## Trypanosoma cruzi RRM domain-containing protein (Tc00.1047053508689.20)

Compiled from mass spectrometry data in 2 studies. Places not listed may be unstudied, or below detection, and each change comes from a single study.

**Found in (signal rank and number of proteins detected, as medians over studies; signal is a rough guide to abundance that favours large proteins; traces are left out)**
amastigotes: rank 430 of 4700 (1 study)
epimastigotes: rank 620 of 7500 (1 study)
trypomastigotes: rank 500 of 3400 (1 study)
cultured cells: rank 830 of 3200 (1 study)
cultured cells (Trypanosoma cruzi with Rattus norvegicus): rank 1900 of 3100 (1 study)

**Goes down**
metacyclic trypomastigotes vs epimastigotes — Trypanosoma cruzi Sylvio X10 metacyclic trypomastigotes purified from culture vs Trypanosoma cruzi Sylvio X10 epimastigotes from axenic culture — 2.7× (n=4)
amastigotes vs epimastigotes — Trypanosoma cruzi Sylvio X10 amastigotes purified from infected H9-C2 cardiomyocyte cultures vs Trypanosoma cruzi Sylvio X10 epimastigotes from axenic culture — 4× (n=4)
cell-derived trypomastigotes vs epimastigotes — Trypanosoma cruzi Sylvio X10 cell culture-derived trypomastigotes from infected H9-C2 cardiomyocyte cultures vs Trypanosoma cruzi Sylvio X10 epimastigotes from axenic culture — 2.1× (n=4)